== SRP68 – Signal recognition particle subunit SRP68 in Canis lupus ==

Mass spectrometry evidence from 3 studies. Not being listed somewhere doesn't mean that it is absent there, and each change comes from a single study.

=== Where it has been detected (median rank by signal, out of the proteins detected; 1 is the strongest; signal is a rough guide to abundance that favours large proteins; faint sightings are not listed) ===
* MDCK cells (Canis lupus familiaris with Influenza A virus) [#870 of 1300 (1 study)]
* SI-6 cells (Canis lupus familiaris with Influenza A virus) [#910 of 1300 (1 study)]
* mammary tumor [#1300 of 2000 (1 study)]
* endothelial colony-forming cells [#2700 of 7200 (1 study)]